ZEAMMB73_Zm00001d005812 (Sterile alpha motif (SAM) domain-containing protein), Zea mays

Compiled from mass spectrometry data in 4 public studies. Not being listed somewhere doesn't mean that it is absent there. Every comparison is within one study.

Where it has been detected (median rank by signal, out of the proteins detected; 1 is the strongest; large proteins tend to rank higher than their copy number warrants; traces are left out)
* leaf	#300 of 1600 (2 studies, 290 to 320)
* leaf (Zea mays with Bipolaris maydis)	#200 of 680 (1 study)

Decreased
* water stress vs well-watered — leaves of drought-sensitive popcorn inbred line L61 (Zea mays var. everta) — 1.9x (n=3)
* PEG osmotic stress vs control in sensitive line — leaves of popcorn maize seedlings of the osmotic-sensitive inbred line 1877-3 — 2.5x (n=3)
* Herbaspirillum seropedicae HRC54 inoculation vs uninoculated — roots of maize seedlings (var. Dekalb 7815) grown in CaCl2 solution — 2.1x (n=3)